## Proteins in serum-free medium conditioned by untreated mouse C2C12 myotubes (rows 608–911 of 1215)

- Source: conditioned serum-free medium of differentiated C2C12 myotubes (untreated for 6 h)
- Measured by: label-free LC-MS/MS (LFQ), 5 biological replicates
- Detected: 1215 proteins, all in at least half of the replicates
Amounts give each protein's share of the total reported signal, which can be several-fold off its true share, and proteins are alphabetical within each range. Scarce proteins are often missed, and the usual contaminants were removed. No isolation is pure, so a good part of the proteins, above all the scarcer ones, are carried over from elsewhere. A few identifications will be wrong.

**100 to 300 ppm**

| Symbol | Name | Annotated in |
| --- | --- | --- |
| Akr1b8 | Aldose reductase-related protein 2 | cytoplasm |
| Alad | Delta-aminolevulinic acid dehydratase | cytoplasm and cytosol |
| Angptl2 | Angiopoietin-related protein 2 | secreted |
| Anp32a/Anp32c | Acidic leucine-rich nuclear phosphoprotein 32 family member A | nucleus and cytoplasm |
| Anxa5 | Annexin A5 |  |
| Arf1/Arf3/Arf2 | ADP-ribosylation factor 1 | Golgi and synapse |
| Arpc3 | Actin-related protein 2/3 complex subunit 3 | cytoplasm and cytoskeleton |
| Atp6ap1 | V-type proton ATPase subunit S1 | endoplasmic reticulum and cytoplasmic vesicle |
| Btd | Biotinidase | secreted and extracellular space |
| Caprin1 | Caprin-1 | cytoplasm and cytoplasmic ribonucleoprotein granule |
| Capza2 | F-actin-capping protein subunit alpha-2 |  |
| Cars1 | Cysteine--tRNA ligase, cytoplasmic | cytoplasm |
| Cdv3 | Protein CDV3 | cytoplasm |
| Cmpk1 | UMP-CMP kinase | nucleus and cytoplasm |
| Coro1c | Coronin-1C | cell membrane and cell projection |
| Csrp1 | Cysteine and glycine-rich protein 1 | nucleus |
| Cst6 | Cystatin E/M |  |
| Dctn1 | Dynactin subunit 1 | cytoplasm and cytoskeleton |
| Dnajb11 | DnaJ homolog subfamily B member 11 | endoplasmic reticulum |
| Dync1li1 | Cytoplasmic dynein 1 light intermediate chain 1 | cytoplasm and chromosome |
| Eif4a2 | Eukaryotic initiation factor 4A-II |  |
| Erh | Enhancer of rudimentary homolog | nucleus |
| Fkbp1a | Peptidyl-prolyl cis-trans isomerase FKBP1A | cytoplasm and cytosol |
| Gatd3 | Glutamine amidotransferase-like class 1 domain-containing protein 3, mitochondrial | mitochondrion |
| Glrx3 | Glutaredoxin-3 | cytoplasm and cytosol |
| Gnb1 | Guanine nucleotide-binding protein G(I)/G(S)/G(T) subunit beta-1 |  |
| Hspa13 | Heat shock 70 kDa protein 13 | microsome and endoplasmic reticulum |
| Hspa4l | Heat shock 70 kDa protein 4L | cytoplasm and nucleus |
| Hyou1 | Hypoxia up-regulated protein 1 | endoplasmic reticulum |
| Idi1 | Isopentenyl-diphosphate Delta-isomerase 1 | peroxisome |
| Ipo5 | Importin-5 | cytoplasm and nucleus |
| Khdrbs1 | KH domain-containing, RNA-binding, signal transduction-associated protein 1 | nucleus and cytoplasm |
| Kpna3 | Importin subunit alpha-4 | cytoplasm and nucleus |
| Lima1 | LIM domain and actin-binding protein 1 | cytoplasm and cell junction |
| Mars1 | Methionine--tRNA ligase, cytoplasmic | cytoplasm and cytosol |
| Me1 | NADP-dependent malic enzyme | cytoplasm |
| Mfge8 | Lactadherin | membrane and secreted |
| Myl2 | Myosin regulatory light chain 2, ventricular/cardiac muscle isoform | cytoplasm and myofibril |
| Nars1 | Asparagine--tRNA ligase, cytoplasmic | cytoplasm |
| Ndufab1 | Acyl carrier protein, mitochondrial | mitochondrion |
| Nptx1 | Neuronal pentraxin-1 | secreted and cytoplasmic vesicle |
| Nutf2 | Nuclear transport factor 2 | cytoplasm and cytosol |
| Otub1 | Ubiquitin thioesterase OTUB1 | cytoplasm |
| Pabpc4 | Polyadenylate-binding protein |  |
| Prkaca/Prkacb | cAMP-dependent protein kinase catalytic subunit alpha | cytoplasm and cell membrane |
| Pros1 | Vitamin K-dependent protein S | secreted |
| Psmd7 | 26S proteasome non-ATPase regulatory subunit 7 |  |
| Ptgds | Prostaglandin-H2 D-isomerase | rough endoplasmic reticulum and nucleus |
| Purb | Transcriptional regulator protein Pur-beta | nucleus |
| Rbm3 | RNA-binding protein 3 | nucleus and cytoplasm |
| Rcn2 | Reticulocalbin-2 | endoplasmic reticulum |
| Sdf4 | 45 kDa calcium-binding protein | Golgi |
| Septin2 | Septin-2 | cytoplasm and cytoskeleton |
| Slc44a2 | Choline transporter-like protein 2 | cell membrane and mitochondrion |
| Slc6a6 | Sodium- and chloride-dependent taurine transporter | cell membrane |
| Sorcs2 | VPS10 domain-containing receptor SorCS2 | cell membrane and cell projection |
| Srsf1 | Serine/arginine-rich splicing factor 1 | cytoplasm and nucleus |
| Tagln | Transgelin | cytoplasm |
| Ube2v1/Ube2v2 | Ubiquitin-conjugating enzyme E2 variant 1 | nucleus |
| Vcam1 | Vascular cell adhesion protein 1 | cell membrane and secreted |

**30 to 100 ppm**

| Gene name | Description | Annotated in |
| --- | --- | --- |
| A2BFA6 |  |  |
| Abce1 | ATP-binding cassette sub-family E member 1 | cytoplasm and mitochondrion |
| Acot2/Acot1 | Acyl-coenzyme A thioesterase 2, mitochondrial | mitochondrion |
| Adamts4 | A disintegrin and metalloproteinase with thrombospondin motifs 4 | secreted and extracellular space |
| Adamts7 | A disintegrin and metalloproteinase with thrombospondin motifs 7 | secreted and extracellular space |
| Adh5 | Alcohol dehydrogenase class-3 | cytoplasm |
| Adrm1 | Proteasomal ubiquitin receptor ADRM1 | cytoplasm and nucleus |
| Adsl | Adenylosuccinate lyase |  |
| Ahsa1 | Activator of 90 kDa heat shock protein ATPase homolog 1 | cytoplasm and cytosol |
| Aimp1 | Aminoacyl tRNA synthase complex-interacting multifunctional protein 1 | nucleus and cytoplasm |
| Aldh2 | Aldehyde dehydrogenase, mitochondrial | mitochondrion |
| Alyref/Alyref2 | THO complex subunit 4 | nucleus and cytoplasm |
| Anpep | Aminopeptidase N | cell membrane |
| Anxa11 | Annexin A11 | cytoplasm and melanosome |
| Anxa4 | Annexin A4 | zymogen granule membrane |
| Anxa7 | Annexin A7 |  |
| Ap2a2 | AP-2 complex subunit alpha-2 | cell membrane and membrane |
| Ap2m1 | AP-2 complex subunit mu | cell membrane and membrane |
| Apex1 | DNA repair nuclease/redox regulator APEX1 | nucleus and nucleolus |
| Aqp5 | Aquaporin-5 | apical cell membrane and cell membrane |
| Arcn1 | Coatomer subunit delta | cytoplasm and Golgi |
| Arhgdib | Rho GDP-dissociation inhibitor 2 | cytoplasm and cytosol |
| Ass1 | Argininosuccinate synthase | cytoplasm and cytosol |
| Atp5if1 | ATPase inhibitor, mitochondrial | mitochondrion |
| Atp6ap2 | Renin receptor | endoplasmic reticulum and lysosome |
| Atp6v1a | V-type proton ATPase catalytic subunit A | cytoplasm and cytosol |
| Atp6v1b2 | V-type proton ATPase subunit B, brain isoform | apical cell membrane and melanosome |
| Axl | Tyrosine-protein kinase receptor UFO | cell membrane |
| B4galt1 | Beta-1,4-galactosyltransferase 1 | Golgi and cell membrane |
| Bag3 | BAG family molecular chaperone regulator 3 | nucleus and cytoplasm |
| Brox | BRO1 domain-containing protein BROX | nucleus |
| Bsg | Basigin | cell membrane and photoreceptor inner segment |
| Btf3 | Transcription factor BTF3 | cytoplasm and nucleus |
| Btf3l4 | Transcription factor BTF3 homolog 4 |  |
| C1ra/C1rb | Complement C1r-A subcomponent | secreted and cell surface |
| Ca3 | Carbonic anhydrase 3 | cytoplasm |
| Cacng1 | Voltage-dependent calcium channel gamma-1 subunit | cell membrane and sarcolemma |
| Cacybp | Calcyclin-binding protein | nucleus and cytoplasm |
| Camk2d | Calcium/calmodulin-dependent protein kinase type II subunit delta | cell membrane and sarcolemma |
| Capn2 | Calpain-2 catalytic subunit | cytoplasm and cell membrane |
| Capza1 | F-actin-capping protein subunit alpha-1 | cytoplasm and cytoskeleton |
| Cd151 | CD151 antigen | cell membrane |
| Cdc37 | Hsp90 co-chaperone Cdc37 | cytoplasm |
| Cdc42 | Cell division control protein 42 homolog | cell membrane and midbody |
| Cgref1 | Cell growth regulator with EF hand domain protein 1 | secreted |
| Cnbp | CCHC-type zinc finger nucleic acid binding protein | nucleus and cytoplasm |
| Cnpy2 | Protein canopy homolog 2 | endoplasmic reticulum |
| Copb1 | Coatomer subunit beta | cytoplasm and Golgi |
| Copb2 | Coatomer subunit beta' | cytoplasm and cytosol |
| Copg1 | Coatomer subunit gamma-1 | cytoplasm and cytosol |
| Cops2 | COP9 signalosome complex subunit 2 | cytoplasm and nucleus |
| Cops3 | COP9 signalosome complex subunit 3 | cytoplasm and nucleus |
| Cops4 | COP9 signalosome complex subunit 4 | cytoplasm and nucleus |
| Cops5 | COP9 signalosome complex subunit 5 | cytoplasm and cytosol |
| Coro1b | Coronin-1B | cytoplasm and cytoskeleton |
| Coro6 | Coronin-6 |  |
| Cotl1 | Coactosin-like protein | cytoplasm and cytoskeleton |
| Csde1 | Cold shock domain-containing protein E1 | cytoplasm and stress granule |
| Ctnnb1 | Catenin beta-1 | cytoplasm and nucleus |
| Cttn | Src substrate cortactin | cytoplasm and cytoskeleton |
| D1Pas1/Ddx3x | Putative ATP-dependent RNA helicase Pl10 |  |
| Dap | Death-associated protein 1 |  |
| Ddah2 | Putative hydrolase DDAH2 | cytoplasm and mitochondrion |
| Ddx5 | Probable ATP-dependent RNA helicase DDX5 | nucleus and nucleolus |
| Ddx6 | Probable ATP-dependent RNA helicase DDX6 | cytoplasm and p-body |
| Dhx9 | ATP-dependent RNA helicase A | nucleus and nucleoplasm |
| Dlst | Dihydrolipoyllysine-residue succinyltransferase component of 2-oxoglutarate dehydrogenase complex, mitochondrial | mitochondrion and nucleus |
| Dnaja2 | DnaJ homolog subfamily A member 2 | membrane |
| Dnm1l | Dynamin-1-like protein | cytoplasm and cytosol |
| Edil3 | EGF-like repeat and discoidin I-like domain-containing protein 3 | secreted |
| Eef1b | Elongation factor 1-beta |  |
| Efemp2 | EGF-containing fibulin-like extracellular matrix protein 2 | secreted and extracellular space |
| Ehbp1l1 | EH domain binding protein 1-like 1 |  |
| Ehd2 | EH domain-containing protein 2 | cell membrane and membrane |
| Eif3d | Eukaryotic translation initiation factor 3 subunit D | cytoplasm |
| Eif3e | Eukaryotic translation initiation factor 3 subunit E | cytoplasm and nucleus |
| Eif3f | Eukaryotic translation initiation factor 3 subunit F | cytoplasm |
| Eif3g | Eukaryotic translation initiation factor 3 subunit G | cytoplasm and nucleus |
| Eif3h | Eukaryotic translation initiation factor 3 subunit H | cytoplasm |
| Eif3i | Eukaryotic translation initiation factor 3 subunit I | cytoplasm |
| Eif3j1/Eif3j2 | Eukaryotic translation initiation factor 3 subunit J-A | cytoplasm |
| Eif3l | Eukaryotic translation initiation factor 3 subunit L | cytoplasm |
| Eif4g1 | Eukaryotic translation initiation factor 4 gamma 1 | cytoplasm and nucleus |
| Elavl1 | ELAV-like protein 1 | cytoplasm and nucleus |
| Elob | Elongin-B | nucleus |
| Eloc | Elongin-C | nucleus |
| Epb41l2 | Band 4.1-like protein 2 | cytoplasm and cytoskeleton |
| Erp29 | Endoplasmic reticulum resident protein 29 | endoplasmic reticulum and melanosome |
| Ext1 | Exostosin-1 | Golgi and endoplasmic reticulum |
| Ext2 | Exostosin-2 | Golgi and endoplasmic reticulum |
| Fabp3 | Fatty acid-binding protein, heart | cytoplasm |
| Fabp5 | Fatty acid-binding protein 5 | cytoplasm and nucleus |
| Farsb | Phenylalanine--tRNA ligase beta subunit | cytoplasm |
| Fau | Ubiquitin-like FUBI-ribosomal protein eS30 fusion protein | nucleus and cytoplasm |
| Fbln5 | Fibulin-5 | secreted and extracellular space |
| Fgf21 | Fibroblast growth factor 21 | secreted |
| Fkbp10 | Peptidyl-prolyl cis-trans isomerase FKBP10 | endoplasmic reticulum |
| Fkbp3 | Peptidyl-prolyl cis-trans isomerase FKBP3 | nucleus |
| G3bp2 | Ras GTPase-activating protein-binding protein 2 | cytoplasm and stress granule |
| Gas1 | Growth arrest-specific protein 1 | cell membrane |
| Gdi1 | Rab GDP dissociation inhibitor alpha | cytoplasm and Golgi |
| Gnai2/Gnai3/Gnai1 | Guanine nucleotide-binding protein G(i) subunit alpha-2 | cytoplasm and cytoskeleton |
| Gspt1 | Eukaryotic peptide chain release factor GTP-binding subunit ERF3A |  |
| H1-0 | Histone H1.0 | nucleus and chromosome |
| Hdlbp | Vigilin | cytoplasm and nucleus |
| Hgs | Hepatocyte growth factor-regulated tyrosine kinase substrate | cytoplasm and early endosome membrane |
| Hmgcs1 | Hydroxymethylglutaryl-CoA synthase, cytoplasmic | cytoplasm |
| Hnrnpa3 | Heterogeneous nuclear ribonucleoprotein A3 | nucleus |
| Hprt1 | Hypoxanthine-guanine phosphoribosyltransferase | cytoplasm |
| Hsd17b10 | 3-hydroxyacyl-CoA dehydrogenase type-2 | mitochondrion |
| Hspa1a/Hspa1b | Heat shock 70 kDa protein 1A | cytoplasm and nucleus |
| Idh2 | Isocitrate dehydrogenase [NADP], mitochondrial | mitochondrion |
| Ifitm3 | Interferon-induced transmembrane protein 3 | cell membrane and late endosome membrane |
| Igf2 | Insulin-like growth factor 2 | secreted |
| Igfbp4 | Insulin-like growth factor-binding protein 4 | secreted |
| Igsf8 | Immunoglobulin superfamily member 8 | cell membrane |
| Ilf2 | Interleukin enhancer-binding factor 2 | nucleus and nucleolus |
| Impa1 | Inositol monophosphatase 1 | cytoplasm |
| Itpa | Inosine triphosphate pyrophosphatase | cytoplasm |
| Jpt1 | Jupiter microtubule associated homolog 1 | nucleus and cytoplasm |
| Klhl40 | Kelch-like protein 40 | cytoplasm and myofibril |
| Lamb2 | Laminin subunit beta-2 | secreted and extracellular space |
| Ldb3 | LIM domain-binding protein 3 | cytoplasm and perinuclear region |
| Lgals3 | Galectin-3 | cytoplasm and nucleus |
| Lgals3bp | Galectin-3-binding protein | secreted and extracellular space |
| Lgmn | Legumain | lysosome |
| Loxl3 | Lysyl oxidase homolog 3 | secreted and extracellular space |
| Lrp4 | Low-density lipoprotein receptor-related protein 4 | cell membrane |
| Lrrn1 | Leucine-rich repeat neuronal protein 1 | membrane |
| Ltbp4 | Latent-transforming growth factor beta-binding protein 4 | secreted and extracellular space |
| Man2b1 | Lysosomal alpha-mannosidase | lysosome |
| Manf | Mesencephalic astrocyte-derived neurotrophic factor | secreted and endoplasmic reticulum |
| Map1lc3a | Microtubule-associated protein 1 light chain 3 alpha | endomembrane system and cytoplasmic vesicle |
| Mapk1 | Mitogen-activated protein kinase 1 | cytoplasm and cytoskeleton |
| Mapre1 | Microtubule-associated protein RP/EB family member 1 | cytoplasm and cytoskeleton |
| Mat2a | S-adenosylmethionine synthase isoform type-2 |  |
| Mrc2 | C-type mannose receptor 2 | membrane |
| Mthfd1 | C-1-tetrahydrofolate synthase, cytoplasmic | cytoplasm |
| Mtpn | Myotrophin | cytoplasm and nucleus |
| Mybph | Myosin-binding protein H |  |
| Mydgf | Myeloid-derived growth factor | secreted and endoplasmic reticulum |
| Myh4 | Myosin-4 | cytoplasm and myofibril |
| Myh8 | Myosin-8 | cytoplasm and myofibril |
| Myo18a | Unconventional myosin-XVIIIa | Golgi and cytoplasm |
| Nans | N-acetylneuraminate-9-phosphate synthase | cytoplasm |
| Nap1l4 | Nucleosome assembly protein 1-like 4 | nucleus and cytoplasm |
| Naxe | NAD(P)H-hydrate epimerase | mitochondrion and secreted |
| Neo1 | Neogenin | cell membrane |
| Nit2 | Omega-amidase NIT2 | cytoplasm |
| Nme1 | Nucleoside diphosphate kinase A | cytoplasm and nucleus |
| Nono | Non-POU domain-containing octamer-binding protein | nucleus and nucleolus |
| Npnt | Nephronectin | secreted and extracellular space |
| Nptn | Neuroplastin | cell membrane and postsynaptic density |
| Nrp2 | Neuropilin-2 | membrane |
| Nsfl1c | NSFL1 cofactor p47 | nucleus and Golgi |
| Ntn1 | Netrin-1 | secreted and cytoplasm |
| Obscn | Obscurin | cytoplasm and myofibril |
| Olfm1 | Noelin | secreted and synapse |
| Oxct1 | Succinyl-CoA:3-ketoacid coenzyme A transferase 1, mitochondrial | mitochondrion |
| Pacsin3 | Protein kinase C and casein kinase II substrate protein 3 | cytoplasm and cell membrane |
| Pafah1b1 | Platelet-activating factor acetylhydrolase IB subunit beta | cytoplasm and cytoskeleton |
| Pam | Peptidyl-glycine alpha-amidating monooxygenase | cytoplasmic vesicle and secretory vesicle membrane |
| Pcdh1 | Protocadherin 1 |  |
| Pcsk9 | Proprotein convertase subtilisin/kexin type 9 | cytoplasm and secreted |
| Pdlim1 | PDZ and LIM domain protein 1 | cytoplasm and cytoskeleton |
| Pepd | Xaa-Pro dipeptidase |  |
| Pgls | 6-phosphogluconolactonase | cytoplasm |
| Pgm5 | Phosphoglucomutase-like protein 5 | cell junction and adherens junction |
| Plod2 | Procollagen-lysine,2-oxoglutarate 5-dioxygenase 2 | rough endoplasmic reticulum membrane |
| Plscr3 | Phospholipid scramblase 3 | mitochondrion and nucleus |
| Plxnb2 | Plexin-B2 | cell membrane |
| Ppid | Peptidyl-prolyl cis-trans isomerase D | cytoplasm and nucleus |
| Ppp1ca | Serine/threonine-protein phosphatase PP1-alpha catalytic subunit | cytoplasm and nucleus |
| Ppp1r12a | Protein phosphatase 1 regulatory subunit 12A | cytoplasm and cytoskeleton |
| Ppp2ca/Ppp2cb | Serine/threonine-protein phosphatase 2A catalytic subunit alpha isoform | cytoplasm and nucleus |
| Prdx5 | Peroxiredoxin-5, mitochondrial | mitochondrion and cytoplasm |
| Prelp | Prolargin | secreted and extracellular space |
| Prkcsh | Glucosidase 2 subunit beta | endoplasmic reticulum |
| Prnp | Major prion protein | cell membrane and Golgi |
| Prpf19 | Pre-mRNA-processing factor 19 | nucleus and nucleoplasm |
| Psmd14 | 26S proteasome non-ATPase regulatory subunit 14 |  |
| Psmd5 | 26S proteasome non-ATPase regulatory subunit 5 |  |
| Psmd8 | 26S proteasome non-ATPase regulatory subunit 8 |  |
| Psme1 | Proteasome activator complex subunit 1 |  |
| Psme3 | Proteasome activator complex subunit 3 | nucleus and cytoplasm |
| Ptges3 | Prostaglandin E synthase 3 | cytoplasm |
| Ptprk | Receptor-type tyrosine-protein phosphatase kappa | membrane |
| Rab10 | Ras-related protein Rab-10 | cytoplasmic vesicle membrane and Golgi |
| Rab11b/Rab11a | Ras-related protein Rab-11B | recycling endosome membrane and cytoplasmic vesicle |
| Rab1a | Ras-related protein Rab-1A | Golgi and endoplasmic reticulum |
| Rab7a | Ras-related protein Rab-7a | cytoplasmic vesicle and phagosome membrane |
| Rac1 | Ras-related C3 botulinum toxin substrate 1 | cell membrane and melanosome |
| Ranbp1 | Ran-specific GTPase-activating protein |  |
| Rap1a | Ras-related protein Rap-1A | cell membrane and cell junction |
| Rnaset2 | Ribonuclease T2 |  |
| Rpl37a | Large ribosomal subunit protein eL43 | cytoplasm |
| Rpl38 | Large ribosomal subunit protein eL38 | cytoplasm |
| Rsu1 | Ras suppressor protein 1 |  |
| Sacs | Sacsin | cytoplasm |
| Scpep1 | Retinoid-inducible serine carboxypeptidase | secreted |
| Scrn1 | Secernin-1 | cytoplasm |
| Sema3e | Semaphorin-3E | secreted |
| Serpinb9b | R86 |  |
| Serping1 | Plasma protease C1 inhibitor | secreted |
| Sf3a1 | Splicing factor 3A subunit 1 | nucleus |
| Sf3b3 | Splicing factor 3B subunit 3 | nucleus |
| Sfrp2 | Secreted frizzled-related protein 2 | secreted |
| Sh3bgrl3 | SH3 domain-binding glutamic acid-rich-like protein 3 | cytoplasm and cytosol |
| Sirpa | Tyrosine-protein phosphatase non-receptor type substrate 1 | membrane |
| Skp1 | S-phase kinase-associated protein 1 |  |
| Snrpd1 | Small nuclear ribonucleoprotein Sm D1 | cytoplasm and cytosol |
| Srsf7 | Serine/arginine-rich splicing factor 7 | nucleus and cytoplasm |
| Ssc5d | Soluble scavenger receptor cysteine-rich domain-containing protein SSC5D | secreted and cytoplasm |
| Stmn1 | Stathmin | cytoplasm and cytoskeleton |
| Strap | Serine-threonine kinase receptor-associated protein | cytoplasm and nucleus |
| Strn3 | Striatin-3 | cytoplasm and membrane |
| Sulf1 | Extracellular sulfatase Sulf-1 | endoplasmic reticulum and Golgi |
| Sumo2 | Small ubiquitin-related modifier 2 | nucleus and pml body |
| Sync | Syncoilin | cytoplasm and perinuclear region |
| Tbca | Tubulin-specific chaperone A | cytoplasm and cytoskeleton |
| Tfpi | Tissue factor pathway inhibitor | secreted |
| Tgfb1 | Transforming growth factor beta-1 proprotein | secreted and extracellular space |
| Tgfb2 | Transforming growth factor beta-2 proprotein | secreted and extracellular space |
| Tkt | Transketolase |  |
| Tpp1 | Tripeptidyl-peptidase 1 | lysosome and melanosome |
| Tppp3 | Tubulin polymerization-promoting protein family member 3 | cytoplasm and cytoskeleton |
| Tsg101 | Tumor susceptibility gene 101 protein | cytoplasm and early endosome membrane |
| Tsn | Translin | cytoplasm and nucleus |
| Tuba4a | Tubulin alpha-4A chain | cytoplasm and cytoskeleton |
| Txndc5 | Thioredoxin domain-containing protein 5 | endoplasmic reticulum |
| Txnl1 | Thioredoxin-like protein 1 | cytoplasm and nucleus |
| Uap1l1 | UDP-N-acetylhexosamine pyrophosphorylase-like protein 1 |  |
| Ube2l3 | Ubiquitin-conjugating enzyme E2 L3 | nucleus and cytoplasm |
| Unc45b | Protein unc-45 homolog B | cytoplasm and myofibril |
| Uso1 | General vesicular transport factor p115 | cytoplasm and cytosol |
| Usp14 | Ubiquitin carboxyl-terminal hydrolase 14 | cytoplasm and cell membrane |
| Utrn | Utrophin |  |
| Vamp5 | Vesicle-associated membrane protein 5 | cell membrane and endomembrane system |
| Vasn | Vasorin | membrane |
| Vasp | Vasodilator-stimulated phosphoprotein | cytoplasm and cytoskeleton |
| Vps26a | Vacuolar protein sorting-associated protein 26A | cytoplasm and endosome membrane |
| Vwa5a | von Willebrand factor A domain-containing protein 5A |  |
| Xpnpep1 | Xaa-Pro aminopeptidase 1 | cytoplasm and cytosol |
| Zc3h6 | Zinc finger CCCH domain-containing protein 6 |  |